# T-complex protein 1 subunit gamma (VIT_17s0000g08170), Vitis vinifera [D7SHT5]

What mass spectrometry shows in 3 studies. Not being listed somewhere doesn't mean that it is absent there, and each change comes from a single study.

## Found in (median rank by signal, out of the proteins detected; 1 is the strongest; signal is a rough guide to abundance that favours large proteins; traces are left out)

* berry skin  #560 of 1000 (1 study)
* young leaf (Vitis vinifera with Grapevine red blotch virus)  #900 of 2400 (1 study)
* berry skin (Vitis vinifera with Vitis labrusca)  #550 of 820 (1 study)
* berry skin (Vitis vinifera with Vitis berlandieri with Vitis riparia)  #620 of 1000 (1 study)
* leaf petiole (Vitis vinifera with Grapevine red blotch virus)  #1300 of 4000 (1 study)
* young leaf  #980 of 2400 (1 study)
* leaf (Vitis vinifera with Grapevine red blotch virus)  #1100 of 3000 (1 study)
* leaf  #1200 of 2900 (1 study)
* berry mesocarp  #950 of 1400 (1 study)
* leaf petiole  #2000 of 3900 (1 study)